Zymomonas mobilis ZMO0563 (chorismate mutase)

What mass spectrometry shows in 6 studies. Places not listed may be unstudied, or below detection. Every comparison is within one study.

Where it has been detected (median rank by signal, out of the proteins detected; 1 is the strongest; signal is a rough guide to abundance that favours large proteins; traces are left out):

- cultured cells | no. 590 of 1500 (6 studies, 290 to 750)

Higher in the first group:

- minimal vs rich medium, anaerobic, stationary phase, in Zymomonas mobilis ZM4 cells grown in minimal medium with glucose vs Zymomonas mobilis ZM4 cells grown in rich medium with glucose: 2-fold (n=3)
- 25% hydrolysate vs minimal medium, in Zymomonas mobilis ZM4 cultures grown anaerobically: 1.8-fold (n=3)
- 50% hydrolysate vs minimal medium, in Zymomonas mobilis ZM4 cultures grown anaerobically: 2.1-fold (n=3)
- 100% hydrolysate vs minimal medium, in Zymomonas mobilis ZM4 cultures grown anaerobically: 1.8-fold (n=3)

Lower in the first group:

- cellobiose-adapted growth vs glucose growth, in cell pellets of Zymomonas mobilis ZM4 expressing Caulobacter crescentus glycosyl hydrolase GH3: 1.9-fold (n=3)
- 0.15 M isobutanol vs untreated minimal medium, in Zymomonas mobilis ZM4 cultures grown anaerobically: 1.5-fold (n=4)